## VIT_19s0027g00200 – Photosystem II 10 kDa polypeptide, chloroplastic in Vitis vinifera

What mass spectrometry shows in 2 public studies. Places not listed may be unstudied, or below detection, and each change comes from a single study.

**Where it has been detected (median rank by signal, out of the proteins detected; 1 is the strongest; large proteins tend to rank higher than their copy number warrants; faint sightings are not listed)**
  young leaf (Vitis vinifera with Grapevine red blotch virus) [rank 52 of 2400 (1 study)]
  young leaf [rank 56 of 2400 (1 study)]
  leaf (Vitis vinifera with Grapevine red blotch virus) [rank 110 of 3000 (1 study)]
  leaf petiole [rank 140 of 3900 (1 study)]
  leaf [rank 140 of 2900 (1 study)]
  leaf petiole (Vitis vinifera with Grapevine red blotch virus) [rank 250 of 4000 (1 study)]
  berry mesocarp [rank 310 of 1400 (1 study)]

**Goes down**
  post-veraison vs pre-veraison — berry mesocarp of Niagara Rosada grapevine — 1.7× (n=3)
  post-veraison vs veraison — berry mesocarp of Niagara Rosada grapevine — 1.6× (n=3)